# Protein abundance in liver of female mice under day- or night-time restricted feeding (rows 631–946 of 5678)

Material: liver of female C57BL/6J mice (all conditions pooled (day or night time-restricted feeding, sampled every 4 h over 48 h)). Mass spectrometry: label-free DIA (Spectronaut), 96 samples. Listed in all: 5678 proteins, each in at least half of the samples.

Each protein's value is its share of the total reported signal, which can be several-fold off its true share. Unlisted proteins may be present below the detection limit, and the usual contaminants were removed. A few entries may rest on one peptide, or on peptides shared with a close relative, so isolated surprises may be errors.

gene name,protein,amount (%)
Aldh5a1,"Succinate-semialdehyde dehydrogenase, mitochondrial",0.016
Pls3,Plastin-3,0.016
Mpc1,Mitochondrial pyruvate carrier 1,0.016
Rpn2,Dolichyl-diphosphooligosaccharide--protein glycosyltransferase subunit 2,0.016
Dpp4,Dipeptidyl peptidase 4,0.016
Phyh,"Phytanoyl-CoA dioxygenase, peroxisomal",0.016
Naprt,Nicotinate phosphoribosyltransferase,0.016
Pgrmc2,Membrane-associated progesterone receptor component 2,0.016
Cand1,Cullin-associated NEDD8-dissociated protein 1,0.016
Rps21,Small ribosomal subunit protein eS21,0.016
Ndufab1,"Acyl carrier protein, mitochondrial",0.016
Gk,Glycerol kinase,0.016
Cox6c,Cytochrome c oxidase subunit 6C,0.016
Sec31a,Protein transport protein Sec31A,0.016
Fgb,Fibrinogen beta chain,0.016
Bckdhb,"2-oxoisovalerate dehydrogenase subunit beta, mitochondrial",0.016
Atp1b1,Sodium/potassium-transporting ATPase subunit beta-1,0.016
Tubb6,Tubulin beta-6 chain,0.016
Ube2n,Ubiquitin-conjugating enzyme E2 N,0.016
Mogs,Mannosyl-oligosaccharide glucosidase,0.016
Eif4g1,"Eukaryotic translation initiation factor 4, gamma 1",0.016
Sptbn1,"Spectrin beta chain, non-erythrocytic 1",0.016
Actg1,Gamma actin-like protein,0.016
Acacb,Acetyl-CoA carboxylase 2,0.016
Eif3a,Eukaryotic translation initiation factor 3 subunit A,0.016
Psmd11,26S proteasome non-ATPase regulatory subunit 11,0.016
Rac1,Ras-related C3 botulinum toxin substrate 1,0.015
Actr2,Actin-related protein 2,0.015
Sar1a,small monomeric GTPase,0.015
Vdac3,Non-selective voltage-gated ion channel VDAC3,0.015
Gsta5,Glutathione S-transferase,0.015
Nqo2,Ribosyldihydronicotinamide dehydrogenase [quinone],0.015
Atp5me,"ATP synthase F(0) complex subunit e, mitochondrial",0.015
Rpl30,Large ribosomal subunit protein eL30,0.015
Cfl1,Cofilin-1,0.015
Ndufa7,NADH dehydrogenase [ubiquinone] 1 alpha subcomplex subunit 7,0.015
Abcb11,Bile salt export pump,0.015
Dglucy,"D-glutamate cyclase, mitochondrial",0.015
Psma5,Proteasome subunit alpha type-5,0.015
Ptms,Ptms protein,0.015
Ctnnd1,Catenin delta-1,0.014
Faah,Fatty-acid amide hydrolase 1,0.014
Ap2a2,AP-2 complex subunit alpha-2,0.014
Ptgr3,Prostaglandin reductase-3,0.014
Acad9,"Complex I assembly factor ACAD9, mitochondrial",0.014
Ddx39b,Spliceosome RNA helicase Ddx39b,0.014
Rpl22,Large ribosomal subunit protein eL22,0.014
Parp4,Protein mono-ADP-ribosyltransferase PARP4,0.014
Ndufc2,NADH dehydrogenase [ubiquinone] 1 subunit C2,0.014
Atic,Bifunctional purine biosynthesis protein ATIC,0.014
Fech,"Ferrochelatase, mitochondrial",0.014
Lmna,Prelamin-A/C,0.014
Ssr1,Translocon-associated protein subunit alpha,0.014
Eci2,Enoyl-CoA delta isomerase 2,0.014
Actr3,Actin-related protein 3,0.014
Ddx3x,ATP-dependent RNA helicase DDX3X,0.014
Psma6,Proteasome subunit alpha type-6,0.014
Cmpk1,UMP-CMP kinase,0.014
Rps15,Small ribosomal subunit protein uS19,0.014
Fabp5,Fatty acid-binding protein 5,0.014
Kyat1,Kynurenine--oxoglutarate transaminase 1,0.014
Sec61a1,Protein transport protein Sec61 subunit alpha isoform 1,0.014
Rpl35a,Large ribosomal subunit protein eL33,0.014
Acsl6,Long-chain-fatty-acid--CoA ligase 6,0.013
Acot13,Acyl-coenzyme A thioesterase 13,0.013
Rars1,"Arginine--tRNA ligase, cytoplasmic",0.013
Ddx1,ATP-dependent RNA helicase DDX1,0.013
Psmc4,26S proteasome regulatory subunit 6B,0.013
Bpnt1,"3'(2'),5'-bisphosphate nucleotidase 1",0.013
Rpl18a,Large ribosomal subunit protein eL20,0.013
Arf3/Arf1,ADP-ribosylation factor 3,0.013
Psmc5,26S proteasome regulatory subunit 8,0.013
Cyp2c50,Cytochrome P450 2C50,0.013
Mvp,Major vault protein,0.013
Arcn1,Coatomer subunit delta,0.013
Ddb1,DNA damage-binding protein 1,0.013
Acy3,N-acyl-aromatic-L-amino acid amidohydrolase (carboxylate-forming),0.013
Ap1b1,AP-1 complex subunit beta-1,0.013
Tpp2,Tripeptidyl-peptidase 2,0.013
Dstn,Destrin,0.013
Pbld2,Phenazine biosynthesis-like domain-containing protein 2,0.013
Sult2a2,Sulfotransferase 2A2,0.013
Hsd17b12,Very-long-chain 3-oxoacyl-CoA reductase,0.013
Ndufa9,"NADH dehydrogenase [ubiquinone] 1 alpha subcomplex subunit 9, mitochondrial",0.013
Gcat,"2-amino-3-ketobutyrate coenzyme A ligase, mitochondrial",0.013
Atad3a,ATPase family AAA domain-containing protein 3A,0.013
Ndufa12,NADH dehydrogenase [ubiquinone] 1 alpha subcomplex subunit 12,0.013
Rpl21,Large ribosomal subunit protein eL21,0.013
Rpl24,Large ribosomal subunit protein eL24,0.013
Cct6a,T-complex protein 1 subunit zeta,0.013
Pnpo,Pyridoxine-5'-phosphate oxidase,0.013
Echdc3,"Enoyl-CoA hydratase domain-containing protein 3, mitochondrial",0.013
Wdr1,WD repeat-containing protein 1,0.013
Qars1,Glutamine--tRNA ligase,0.013
Amt,"Aminomethyltransferase, mitochondrial",0.012
Ahsg,Alpha-2-HS-glycoprotein,0.012
Rpl38,Large ribosomal subunit protein eL38,0.012
Mug1,Murinoglobulin-1,0.012
B2m,Beta-2-microglobulin,0.012
Keg1,Glycine N-acyltransferase-like protein Keg1,0.012
Ptbp1,Polypyrimidine tract-binding protein 1,0.012
Sptbn2,Spectrin beta chain,0.012
Slc25a27,Mitochondrial uncoupling protein 4,0.012
Copb1,Coatomer subunit beta,0.012
Dhfr,Dihydrofolate reductase,0.012
Gcn1,Stalled ribosome sensor GCN1,0.012
Gne,Bifunctional UDP-N-acetylglucosamine 2-epimerase/N-acetylmannosamine kinase,0.012
Ncl,Nucleolin,0.012
Xylb,Xylulose kinase,0.012
Erap1,Endoplasmic reticulum aminopeptidase 1,0.012
Nars1,"Asparagine--tRNA ligase, cytoplasmic",0.012
Macroh2a1,Core histone macro-H2A.1,0.012
Rps26,Small ribosomal subunit protein eS26,0.012
Eif2s3x,"Eukaryotic translation initiation factor 2 subunit 3, X-linked",0.012
Nadk2,"NAD kinase 2, mitochondrial",0.012
Aars1,"Alanine--tRNA ligase, cytoplasmic",0.012
Psmc3,26S proteasome regulatory subunit 6A,0.012
Surf4,Surfeit locus protein 4,0.012
Cyp4f14,Leukotriene-B4 omega-hydroxylase 3,0.012
Txndc5,Thioredoxin domain-containing protein 5,0.012
Ak4,"Adenylate kinase 4, mitochondrial",0.012
Myl12b,Myosin regulatory light chain 12B,0.012
Capza2,F-actin-capping protein subunit alpha-2,0.012
Glod4,Glyoxalase domain-containing protein 4,0.012
Fmo4,Dimethylaniline monooxygenase [N-oxide-forming] 4,0.012
Rdh19,Retinol dehydrogenase 19,0.012
Ube2v2,Ubiquitin-conjugating enzyme E2 variant 2,0.012
Acat3,Acetyl-Coenzyme A acetyltransferase 3,0.012
Psmc6,26S proteasome regulatory subunit 10B,0.012
Farsb,Phenylalanine--tRNA ligase beta subunit,0.012
Gstm6,Glutathione S-transferase Mu 6,0.012
Csad,Cysteine sulfinic acid decarboxylase,0.012
Hnrnpf,Heterogeneous nuclear ribonucleoprotein F,0.012
Rhoc,Rho-related GTP-binding protein RhoC,0.012
Nampt,Nicotinamide phosphoribosyltransferase,0.012
Lta4h,Leukotriene A-4 hydrolase,0.012
Apoh,Beta-2-glycoprotein 1,0.012
Psmb1,Proteasome subunit beta type-1,0.011
Cbr4,3-oxoacyl-[acyl-carrier-protein] reductase,0.011
Txnrd1,"Thioredoxin reductase 1, cytoplasmic",0.011
Pdcd6ip,Programmed cell death 6-interacting protein,0.011
Iqgap1,Ras GTPase-activating-like protein IQGAP1,0.011
Lman2,Vesicular integral-membrane protein VIP36,0.011
Asgr1,Asialoglycoprotein receptor 1,0.011
Rpl36a,Large ribosomal subunit protein eL42,0.011
Flna,Filamin-A,0.011
Fggy,FGGY carbohydrate kinase domain-containing protein,0.011
Lamp2,Lysosome-associated membrane glycoprotein 2,0.011
Hmgb1,High mobility group protein B1,0.011
Ndufa10,"NADH dehydrogenase [ubiquinone] 1 alpha subcomplex subunit 10, mitochondrial",0.011
Copb2,Coatomer subunit beta',0.011
Rpl19,Large ribosomal subunit protein eL19,0.011
Iars2,"Isoleucine--tRNA ligase, mitochondrial",0.011
Pgd,"6-phosphogluconate dehydrogenase, decarboxylating",0.011
Abcd2,ATP-binding cassette sub-family D member 2,0.011
Iars1,"Isoleucine--tRNA ligase, cytoplasmic",0.011
Ugt1a6b,UDP-glucuronosyltransferase,0.011
Psmb2,Proteasome subunit beta type-2,0.011
Kif3b,Kinesin-like protein KIF3B,0.011
Grpel1,"GrpE protein homolog 1, mitochondrial",0.011
Cyp2j5,Cytochrome P450 2J5,0.011
Ube2l3,Ubiquitin-conjugating enzyme E2 L3,0.011
Echdc1,Ethylmalonyl-CoA decarboxylase,0.011
Aldoa,Fructose-bisphosphate aldolase A,0.011
H2-D1,"H-2 class I histocompatibility antigen, D-B alpha chain",0.011
Cyp3a41a,Cytochrome P450 3A41,0.011
Rab7a,Ras-related protein Rab-7a,0.011
Rps17,Small ribosomal subunit protein eS17,0.011
Ctnnb1,Catenin beta-1,0.011
Col6a1,Collagen alpha-1(VI) chain,0.011
Erp44,Endoplasmic reticulum resident protein 44,0.011
Acp1,Low molecular weight phosphotyrosine protein phosphatase,0.011
Bsg,Basigin,0.011
Dhx9,ATP-dependent RNA helicase A,0.011
Sec24a,Protein transport protein Sec24A,0.011
Pm20d1,N-fatty-acyl-amino acid synthase/hydrolase PM20D1,0.011
Rdx,Radixin,0.011
Mlycd,"Malonyl-CoA decarboxylase, mitochondrial",0.011
Echdc2,"Enoyl-CoA hydratase domain-containing protein 2, mitochondrial",0.011
Glyctk,Glycerate kinase,0.011
Tns1,Tensin-1,0.01
Hsph1,Heat shock protein 105 kDa,0.01
Fkbp2,Peptidyl-prolyl cis-trans isomerase FKBP2,0.01
Atp6v1a,V-type proton ATPase catalytic subunit A,0.01
Ostc,Oligosaccharyltransferase complex subunit OSTC,0.01
Acbd5,Acyl-CoA-binding domain-containing protein 5,0.01
Ca5a,"Carbonic anhydrase 5A, mitochondrial",0.01
Rps23,Small ribosomal subunit protein uS12,0.01
Gpd2,"Glycerol-3-phosphate dehydrogenase, mitochondrial",0.01
Rab35,Ras-related protein Rab-35,0.01
Aspg,60 kDa lysophospholipase,0.01
Nat8f2,N-acetyltransferase family 8 member 2,0.01
Nudt7,Peroxisomal coenzyme A diphosphatase NUDT7,0.01
Gckr,Glucokinase regulatory protein,0.01
Afg2a,ATPase family gene 2 protein homolog A,0.01
Ppa2,"Inorganic pyrophosphatase 2, mitochondrial",0.01
Atp5mj,"ATP synthase F(0) complex subunit j, mitochondrial",0.01
Gphn,Gephyrin,0.01
Ugt1a9,UDP-glucuronosyltransferase 1A9,0.01
Dock4,Dedicator of cytokinesis protein 4,0.01
Acadsb,"Short/branched chain specific acyl-CoA dehydrogenase, mitochondrial",0.01
Psmb4,Proteasome subunit beta type-4,0.01
Ctnna1,Catenin alpha-1,0.01
Samm50,Sorting and assembly machinery component 50 homolog,0.01
Maoa,Amine oxidase [flavin-containing] A,0.01
Rtcb,RNA-splicing ligase RtcB homolog,0.01
Uggt1,UDP-glucose:glycoprotein glucosyltransferase 1,0.01
Timm8a1,Mitochondrial import inner membrane translocase subunit Tim8 A,0.01
Brcc3,Lys-63-specific deubiquitinase BRCC36,0.01
Slc38a3,Sodium-coupled neutral amino acid transporter 3,0.01
Fahd1,"Oxaloacetate tautomerase FAHD1, mitochondrial",0.01
Fkbp4,Peptidyl-prolyl cis-trans isomerase FKBP4,0.0099
Cox7c,"Cytochrome c oxidase subunit 7C, mitochondrial",0.0099
Acad12,"Acyl-Coenzyme A dehydrogenase family, member 12",0.0099
As3mt,Arsenite methyltransferase,0.0098
Gsr,"Glutathione reductase, mitochondrial",0.0098
A1cf,APOBEC1 complementation factor,0.0097
Ebp,"3-beta-hydroxysteroid-Delta(8),Delta(7)-isomerase",0.0097
Endog,"Endonuclease G, mitochondrial",0.0097
Sult2a1,Sulfotransferase 2A1,0.0096
St13,Hsc70-interacting protein,0.0096
Arpc4,Actin-related protein 2/3 complex subunit 4,0.0096
Pon3,Serum paraoxonase/lactonase 3,0.0095
Hacd3,Very-long-chain (3R)-3-hydroxyacyl-CoA dehydratase 3,0.0095
Acss3,"Acyl-CoA synthetase short-chain family member 3, mitochondrial",0.0094
Arpc2,Actin-related protein 2/3 complex subunit 2,0.0094
Hnrnph1,Heterogeneous nuclear ribonucleoprotein H,0.0094
Dnpep,Aspartyl aminopeptidase,0.0094
Coq9,"Ubiquinone biosynthesis protein COQ9, mitochondrial",0.0093
Arhgdia,Rho GDP-dissociation inhibitor 1,0.0093
Ehd1,EH domain-containing protein 1,0.0093
Plg,Plasminogen,0.0093
Tpt1,Translationally-controlled tumor protein,0.0093
Plpbp,Pyridoxal phosphate homeostasis protein,0.0092
Shpk,Sedoheptulokinase,0.0092
Sec24c,"SEC24 homolog C, COPII coat complex component",0.0092
Cyp4v2,Cytochrome P450 4V2,0.0092
Lonp2,"Lon protease homolog 2, peroxisomal",0.0091
Psmd13,26S proteasome non-ATPase regulatory subunit 13,0.0091
Ap2m1,AP-2 complex subunit mu,0.009
Rab6a,Ras-related protein Rab-6A,0.009
Adhfe1,"Hydroxyacid-oxoacid transhydrogenase, mitochondrial",0.009
Rpl9,Large ribosomal subunit protein uL6,0.009
Acy1,N-acyl-aliphatic-L-amino acid amidohydrolase,0.009
Ptgr2,Prostaglandin reductase 2,0.0089
Mocs3,Adenylyltransferase and sulfurtransferase MOCS3,0.0089
Tf,Serotransferrin,0.0089
Hnrnpd,Heterogeneous nuclear ribonucleoprotein D0,0.0089
Psma7,Proteasome subunit alpha type-7,0.0089
Hsd17b6,17-beta-hydroxysteroid dehydrogenase type 6,0.0089
Ndufb8,"NADH dehydrogenase [ubiquinone] 1 beta subcomplex subunit 8, mitochondrial",0.0088
Cyp2a4,Cytochrome P450 2A4,0.0088
Vapa,Vesicle-associated membrane protein-associated protein A,0.0088
Egfr,Epidermal growth factor receptor,0.0087
Ehd3,EH domain-containing protein 3,0.0087
Tmem14c,Transmembrane protein 14C,0.0087
Atp5f1e,"ATP synthase F(1) complex subunit epsilon, mitochondrial",0.0087
Apoa2,Apolipoprotein A-II,0.0086
Rdh16f2,Cis-retinol/3alpha hydroxysterol short-chain dehydrogenase-like protein,0.0086
Fdps,Farnesyl pyrophosphate synthase,0.0086
Nherf1,Na(+)/H(+) exchange regulatory cofactor NHE-RF1,0.0086
Vapb,Vesicle-associated membrane protein-associated protein B,0.0086
Arhgap29,Rho GTPase-activating protein 29,0.0085
Prep,Prolyl endopeptidase,0.0085
Ide,Insulin-degrading enzyme,0.0085
Pcyt2,Ethanolamine-phosphate cytidylyltransferase,0.0085
Kif13b,Kinesin family member 13B,0.0084
Cyp3a25,Cytochrome P450 3A25,0.0084
Wrn,Bifunctional 3'-5' exonuclease/ATP-dependent helicase WRN,0.0084
Uqcr10,Cytochrome b-c1 complex subunit 9,0.0084
Ncapg2,Condensin-2 complex subunit G2,0.0083
Ddah1,"N(G),N(G)-dimethylarginine dimethylaminohydrolase 1",0.0083
Ddi2,Protein DDI1 homolog 2,0.0083
Psma3,Proteasome subunit alpha type-3,0.0083
Cdc42,Cell division control protein 42 homolog,0.0082
Auh,"Methylglutaconyl-CoA hydratase, mitochondrial",0.0082
Gss,Glutathione synthetase,0.0082
Tomm70,Mitochondrial import receptor subunit TOM70,0.0082
Bbox1,Gamma-butyrobetaine dioxygenase,0.0082
Usp5,Ubiquitin carboxyl-terminal hydrolase 5,0.0082
Eif3c,Eukaryotic translation initiation factor 3 subunit C,0.0081
Ndufs8,"NADH dehydrogenase [ubiquinone] iron-sulfur protein 8, mitochondrial",0.0081
Slc2a2,"Solute carrier family 2, facilitated glucose transporter member 2",0.0081
Dnaja2,DnaJ homolog subfamily A member 2,0.0081
Vwa5a,von Willebrand factor A domain-containing protein 5A,0.0081
Ahnak,AHNAK nucleoprotein,0.008
Sec24d,"SEC24 homolog D, COPII coat complex component",0.008
Rpl15,Large ribosomal subunit protein eL15,0.008
Gck,Hexokinase-4,0.008
Tubb5,Tubulin beta-5 chain,0.008
Letm1,Mitochondrial proton/calcium exchanger protein,0.008
Prkcsh,Glucosidase 2 subunit beta,0.008
Rnpep,Aminopeptidase B,0.008
Rad23b,UV excision repair protein RAD23 homolog B,0.008
Hnrnpab,Heterogeneous nuclear ribonucleoprotein A/B,0.0079
Hnrnpl,Heterogeneous nuclear ribonucleoprotein L,0.0079
Hsd17b11,Estradiol 17-beta-dehydrogenase 11,0.0079
Sfpq,"Splicing factor, proline- and glutamine-rich",0.0079
Psmd1,26S proteasome non-ATPase regulatory subunit 1,0.0079
Capzb,F-actin-capping protein subunit beta,0.0079
Lasp1,LIM and SH3 domain protein 1,0.0079
Ndufb4,NADH dehydrogenase [ubiquinone] 1 beta subcomplex subunit 4,0.0079
Ndufb7,NADH dehydrogenase [ubiquinone] 1 beta subcomplex subunit 7,0.0079
Thada,tRNA (32-2'-O)-methyltransferase regulator THADA,0.0078
Arpc3,Actin-related protein 2/3 complex subunit 3,0.0078
Khsrp,Far upstream element-binding protein 2,0.0078
Atp5mk,"ATP synthase F(0) complex subunit k, mitochondrial",0.0078
Eif4b,Eukaryotic translation initiation factor 4B,0.0078
Rps24,Small ribosomal subunit protein eS24,0.0078
Eif2s1,Eukaryotic translation initiation factor 2 subunit 1,0.0078
Vps35,Vacuolar protein sorting-associated protein 35,0.0077
Acad10,Acyl-CoA dehydrogenase family member 10,0.0077
Acsm3,"Acyl-coenzyme A synthetase ACSM3, mitochondrial",0.0077
Cap1,Adenylyl cyclase-associated protein 1,0.0076
Serpina3k,Serine protease inhibitor A3K,0.0076
Rab15,Ras-related protein Rab-15,0.0076